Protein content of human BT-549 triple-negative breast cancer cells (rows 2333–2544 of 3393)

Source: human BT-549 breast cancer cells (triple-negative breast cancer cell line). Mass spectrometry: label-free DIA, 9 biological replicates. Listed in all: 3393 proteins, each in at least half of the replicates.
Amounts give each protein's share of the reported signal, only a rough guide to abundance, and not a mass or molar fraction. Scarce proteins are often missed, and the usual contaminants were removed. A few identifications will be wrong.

• VTI1B (Vesicle transport through interaction with t-SNAREs homolog 1B) — 30 ppm
• STAG2 (Cohesin subunit SA-2) — 30 ppm
• IGBP1 (Immunoglobulin-binding protein 1) — 29 ppm
• CZIB (CXXC motif containing zinc binding protein) — 29 ppm
• CRELD2 (Protein disulfide isomerase CRELD2) — 29 ppm
• TUBG1 (Tubulin gamma-1 chain) — 29 ppm
• PLRG1 (Pleiotropic regulator 1) — 29 ppm
• TMEM59 (Transmembrane protein 59) — 29 ppm
• DOHH (Deoxyhypusine hydroxylase) — 29 ppm
• POLR2C (DNA-directed RNA polymerase II subunit RPB3) — 29 ppm
• RAB34 (Ras-related protein Rab-34) — 29 ppm
• THOC6 (THO complex subunit 6) — 29 ppm
• LUC7L3 (Luc7-like protein 3) — 29 ppm
• MRI1 (Methylthioribose-1-phosphate isomerase) — 29 ppm
• TBC1D5 (TBC1 domain family member 5) — 29 ppm
• APOL2 (Apolipoprotein L2) — 29 ppm
• RABGAP1 (Rab GTPase-activating protein 1) — 29 ppm
• NUP133 (Nuclear pore complex protein Nup133) — 29 ppm
• NUMB (Protein numb homolog) — 29 ppm
• FAHD1 (Oxaloacetate tautomerase FAHD1, mitochondrial) — 29 ppm
• GGH (Gamma-glutamyl hydrolase) — 29 ppm
• GOLGA5 (Golgin subfamily A member 5) — 29 ppm
• MRPS2 (Small ribosomal subunit protein uS2m) — 29 ppm
• CHERP (Calcium homeostasis endoplasmic reticulum protein) — 29 ppm
• GIT1 (ARF GTPase-activating protein GIT1) — 29 ppm
• SENP3 (Sentrin-specific protease 3) — 29 ppm
• WDR18 (WD repeat-containing protein 18) — 29 ppm
• TSPYL5 (Testis-specific Y-encoded-like protein 5) — 29 ppm
• TJP2 (Tight junction protein 2) — 28 ppm
• SGPL1 (Sphingosine-1-phosphate lyase 1) — 28 ppm
• LAS1L (Ribosomal biogenesis protein LAS1L) — 28 ppm
• MRPL22 (Large ribosomal subunit protein uL22m) — 28 ppm
• CSTF1 (Cleavage stimulation factor subunit 1) — 28 ppm
• CHMP1B (Charged multivesicular body protein 1b) — 28 ppm
• AP3M1 (AP-3 complex subunit mu-1) — 28 ppm
• C17orf75 (Protein Njmu-R1) — 28 ppm
• FBLIM1 (Filamin-binding LIM protein 1) — 28 ppm
• TBL1XR1 (F-box-like/WD repeat-containing protein TBL1XR1) — 28 ppm
• AFAP1 (Actin filament-associated protein 1) — 28 ppm
• GATAD2A (Transcriptional repressor p66-alpha) — 28 ppm
• SUPT6H (Transcription elongation factor SPT6) — 28 ppm
• SEPTIN10 (Septin-10) — 28 ppm
• IFIT3 (Interferon-induced protein with tetratricopeptide repeats 3) — 28 ppm
• CUL5 (Cullin-5) — 28 ppm
• HSD17B12 (Very-long-chain 3-oxoacyl-CoA reductase) — 28 ppm
• PIN4 (Peptidyl-prolyl cis-trans isomerase NIMA-interacting 4) — 28 ppm
• CDC42BPA (Serine/threonine-protein kinase MRCK alpha) — 28 ppm
• CPT2 (Carnitine O-palmitoyltransferase 2, mitochondrial) — 28 ppm
• NHERF1 (Na(+)/H(+) exchange regulatory cofactor NHE-RF1) — 27 ppm
• COX20 (Cytochrome c oxidase assembly protein COX20, mitochondrial) — 27 ppm
• BLMH (Bleomycin hydrolase) — 27 ppm
• GTF2F1 (General transcription factor IIF subunit 1) — 27 ppm
• NT5C2 (Cytosolic purine 5'-nucleotidase) — 27 ppm
• CD46 (Membrane cofactor protein) — 27 ppm
• NDUFA12 (NADH dehydrogenase [ubiquinone] 1 alpha subcomplex subunit 12) — 27 ppm
• UBA5 (Ubiquitin-like modifier-activating enzyme 5) — 27 ppm
• ERGIC2 (Endoplasmic reticulum-Golgi intermediate compartment protein 2) — 27 ppm
• SCARB1 (Scavenger receptor class B member 1) — 27 ppm
• TJP1 (Tight junction protein 1) — 27 ppm
• PFDN4 (Prefoldin subunit 4) — 27 ppm
• DCTN5 (Dynactin subunit 5) — 27 ppm
• WDR5 (WD repeat-containing protein 5) — 27 ppm
• SEL1L (Protein sel-1 homolog 1) — 27 ppm
• SORBS3 (Vinexin) — 27 ppm
• PCYT1A (Choline-phosphate cytidylyltransferase A) — 26 ppm
• POM121C (Nuclear envelope pore membrane protein POM 121C) — 26 ppm
• RPL39/RPL39P5 (Large ribosomal subunit protein eL39) — 26 ppm
• PSMB8 (Proteasome subunit beta type-8) — 26 ppm
• RAB12 (Ras-related protein Rab-12) — 26 ppm
• RCN2 (Reticulocalbin-2) — 26 ppm
• BCL10 (B-cell lymphoma/leukemia 10) — 26 ppm
• MRPS23 (Small ribosomal subunit protein mS23) — 26 ppm
• KYNU (Kynureninase) — 26 ppm
• TP53RK (EKC/KEOPS complex subunit TP53RK) — 26 ppm
• TRIOBP (TRIO and F-actin-binding protein) — 26 ppm
• SNTB2 (Beta-2-syntrophin) — 26 ppm
• MRPL15 (Large ribosomal subunit protein uL15m) — 26 ppm
• PPIC (Peptidyl-prolyl cis-trans isomerase C) — 26 ppm
• COA4 (Cytochrome c oxidase assembly factor 4 homolog, mitochondrial) — 26 ppm
• UQCC1 (Ubiquinol-cytochrome c reductase complex assembly factor 1) — 26 ppm
• MOB1A/MOB1B (MOB kinase activator 1A) — 26 ppm
• ADPRS (ADP-ribosylhydrolase ARH3) — 26 ppm
• TARS2 (Threonine--tRNA ligase, mitochondrial) — 26 ppm
• ITGA5 (Integrin alpha-5) — 26 ppm
• SIRT1 (NAD-dependent protein deacetylase sirtuin-1) — 26 ppm
• KIF23 (Kinesin-like protein KIF23) — 26 ppm
• CC2D1A (Coiled-coil and C2 domain-containing protein 1A) — 26 ppm
• EXOC4 (Exocyst complex component 4) — 26 ppm
• PTPN23 (Tyrosine-protein phosphatase non-receptor type 23) — 26 ppm
• ILVBL (2-hydroxyacyl-CoA lyase 2) — 25 ppm
• PLPP3 (Phospholipid phosphatase 3) — 25 ppm
• DYNLT1 (Dynein light chain Tctex-type 1) — 25 ppm
• FAM83H (Protein FAM83H) — 25 ppm
• SCCPDH (Saccharopine dehydrogenase-like oxidoreductase) — 25 ppm
• WASF2 (Actin-binding protein WASF2) — 25 ppm
• IRGQ (Immunity-related GTPase family Q protein) — 25 ppm
• DDRGK1 (DDRGK domain-containing protein 1) — 25 ppm
• ZW10 (Centromere/kinetochore protein zw10 homolog) — 25 ppm
• ATXN2 (Ataxin-2) — 25 ppm
• DUSP3 (Dual specificity protein phosphatase 3) — 25 ppm
• MRPL37 (Large ribosomal subunit protein mL37) — 25 ppm
• PPP1R13L (RelA-associated inhibitor) — 25 ppm
• RHOT2 (Mitochondrial Rho GTPase 2) — 25 ppm
• SNAP23 (Synaptosomal-associated protein 23) — 25 ppm
• PDE1C (Dual specificity calcium/calmodulin-dependent 3',5'-cyclic nucleotide phosphodiesterase 1C) — 25 ppm
• CCDC50 (Coiled-coil domain-containing protein 50) — 25 ppm
• TMUB1 (Transmembrane and ubiquitin-like domain-containing protein 1) — 25 ppm
• ERMP1 (Endoplasmic reticulum metallopeptidase 1) — 25 ppm
• COASY (Bifunctional coenzyme A synthase) — 25 ppm
• DDX56 (Probable ATP-dependent RNA helicase DDX56) — 25 ppm
• EIF2B1 (Translation initiation factor eIF2B subunit alpha) — 25 ppm
• CHP1 (Calcineurin B homologous protein 1) — 25 ppm
• RBMS2 (RNA-binding motif, single-stranded-interacting protein 2) — 25 ppm
• PPP4R1 (Serine/threonine-protein phosphatase 4 regulatory subunit 1) — 25 ppm
• NFKB2 (Nuclear factor NF-kappa-B p100 subunit) — 25 ppm
• FIP1L1 (Pre-mRNA 3'-end-processing factor FIP1) — 25 ppm
• DHFR (Dihydrofolate reductase) — 25 ppm
• RAB23 (Ras-related protein Rab-23) — 25 ppm
• UBAP2 (Ubiquitin-associated protein 2) — 25 ppm
• BIN1 (Myc box-dependent-interacting protein 1) — 25 ppm
• MRPL45 (Large ribosomal subunit protein mL45) — 25 ppm
• PLXNB2 (Plexin-B2) — 24 ppm
• SMNDC1 (Survival of motor neuron-related-splicing factor 30) — 24 ppm
• UBE2C (Ubiquitin-conjugating enzyme E2 C) — 24 ppm
• PRP4K (Serine/threonine-protein kinase PRP4 homolog) — 24 ppm
• EPHA4 (Ephrin type-A receptor 4) — 24 ppm
• PGM2L1 (Glucose 1,6-bisphosphate synthase) — 24 ppm
• DCUN1D5 (DCN1-like protein 5) — 24 ppm
• DDX20 (Probable ATP-dependent RNA helicase DDX20) — 24 ppm
• ABI1 (Abl interactor 1) — 24 ppm
• CEP41 (Centrosomal protein of 41 kDa) — 24 ppm
• ALDH2 (Aldehyde dehydrogenase, mitochondrial) — 24 ppm
• CTSZ (Cathepsin Z) — 24 ppm
• NELFE (Negative elongation factor E) — 24 ppm
• LNPK (Endoplasmic reticulum junction formation protein lunapark) — 24 ppm
• RBM10 (RNA-binding protein 10) — 24 ppm
• ENOPH1 (Enolase-phosphatase E1) — 24 ppm
• PPP1CC (Serine/threonine-protein phosphatase PP1-gamma catalytic subunit) — 24 ppm
• PALLD (Palladin) — 24 ppm
• MXRA7 (Matrix-remodeling-associated protein 7) — 24 ppm
• CEBPB (CCAAT/enhancer-binding protein beta) — 24 ppm
• PNO1 (RNA-binding protein PNO1) — 23 ppm
• UTP18 (U3 small nucleolar RNA-associated protein 18 homolog) — 23 ppm
• ELOVL5 (Very long chain fatty acid elongase 5) — 23 ppm
• STX8 (Syntaxin-8) — 23 ppm
• SOAT1 (Sterol O-acyltransferase 1) — 23 ppm
• BRD4 (Bromodomain-containing protein 4) — 23 ppm
• MOB4 (MOB-like protein phocein) — 23 ppm
• PTDSS2 (Phosphatidylserine synthase 2) — 23 ppm
• CORO7 (Coronin-7) — 23 ppm
• PAPSS1 (Bifunctional 3'-phosphoadenosine 5'-phosphosulfate synthase 1) — 23 ppm
• EFEMP1 (EGF-containing fibulin-like extracellular matrix protein 1) — 23 ppm
• MAP2K2 (Dual specificity mitogen-activated protein kinase kinase 2) — 23 ppm
• TBC1D13 (TBC1 domain family member 13) — 23 ppm
• ALDH1L2 (Mitochondrial 10-formyltetrahydrofolate dehydrogenase) — 23 ppm
• COL4A2 (Collagen alpha-2(IV) chain) — 23 ppm
• SH3GLB2 (Endophilin-B2) — 23 ppm
• GPC6 (Glypican-6) — 23 ppm
• PPP3R1 (Calcineurin subunit B type 1) — 23 ppm
• TBC1D4 (TBC1 domain family member 4) — 23 ppm
• CD2AP (CD2-associated protein) — 23 ppm
• SRPK2 (SRSF protein kinase 2) — 23 ppm
• ZNF622 (Cytoplasmic 60S subunit biogenesis factor ZNF622) — 23 ppm
• SQOR (Sulfide:quinone oxidoreductase, mitochondrial) — 23 ppm
• SPTLC1 (Serine palmitoyltransferase 1) — 23 ppm
• SLTM (SAFB-like transcription modulator) — 23 ppm
• MRPL48 (Large ribosomal subunit protein mL48) — 23 ppm
• MRPL30 (Large ribosomal subunit protein uL30m) — 23 ppm
• TRA2A (Transformer-2 protein homolog alpha) — 23 ppm
• SIN3A (Paired amphipathic helix protein Sin3a) — 23 ppm
• THOC2 (THO complex subunit 2) — 23 ppm
• PXDN (Peroxidasin homolog) — 22 ppm
• SLC4A7 (Sodium bicarbonate cotransporter 3) — 22 ppm
• MPZL1 (Myelin protein zero-like protein 1) — 22 ppm
• WNK1 (Serine/threonine-protein kinase WNK1) — 22 ppm
• ATP6V1H (V-type proton ATPase subunit H) — 22 ppm
• ADAM10 (Disintegrin and metalloproteinase domain-containing protein 10) — 22 ppm
• MRPS15 (Small ribosomal subunit protein uS15m) — 22 ppm
• PWP2 (Periodic tryptophan protein 2 homolog) — 22 ppm
• TPD52 (Tumor protein D52) — 22 ppm
• WDHD1 (WD repeat and HMG-box DNA-binding protein 1) — 22 ppm
• NUP85 (Nuclear pore complex protein Nup85) — 22 ppm
• MOV10 (Helicase MOV-10) — 22 ppm
• PATL1 (Protein PAT1 homolog 1) — 22 ppm
• YLPM1 (YLP motif-containing protein 1) — 22 ppm
• MMAB (Corrinoid adenosyltransferase MMAB) — 22 ppm
• SLC2A1 (Solute carrier family 2, facilitated glucose transporter member 1) — 22 ppm
• SUCLG2 (Succinate--CoA ligase [GDP-forming] subunit beta, mitochondrial) — 22 ppm
• PRUNE2 (Protein prune homolog 2) — 22 ppm
• DNTTIP2 (Deoxynucleotidyltransferase terminal-interacting protein 2) — 22 ppm
• TYMS (Thymidylate synthase) — 22 ppm
• KDM3B (Lysine-specific demethylase 3B) — 22 ppm
• AMPD2 (AMP deaminase 2) — 22 ppm
• SRPK1 (SRSF protein kinase 1) — 22 ppm
• CLMP (CXADR-like membrane protein) — 22 ppm
• BCL2L13 (Bcl-2-like protein 13) — 22 ppm
• LARP7 (La-related protein 7) — 22 ppm
• PPM1A (Protein phosphatase 1A) — 22 ppm
• NEK9 (Serine/threonine-protein kinase Nek9) — 22 ppm
• CYB5A (Cytochrome b5) — 21 ppm
• NUFIP2 (FMR1-interacting protein NUFIP2) — 21 ppm
• JUN (Transcription factor Jun) — 21 ppm
• ARFIP2 (Arfaptin-2) — 21 ppm
• MICAL1 ([F-actin]-monooxygenase MICAL1) — 21 ppm
• ARHGAP18 (Rho GTPase-activating protein 18) — 21 ppm
• GTF2F2 (General transcription factor IIF subunit 2) — 21 ppm
• MRPL17 (Large ribosomal subunit protein bL17m) — 21 ppm
• NUMBL (Numb-like protein) — 21 ppm
• MAP2K3 (Dual specificity mitogen-activated protein kinase kinase 3) — 21 ppm
• TMEM214 (Transmembrane protein 214) — 21 ppm
• CBL (E3 ubiquitin-protein ligase CBL) — 21 ppm
• BMS1 (Ribosome biogenesis protein BMS1 homolog) — 21 ppm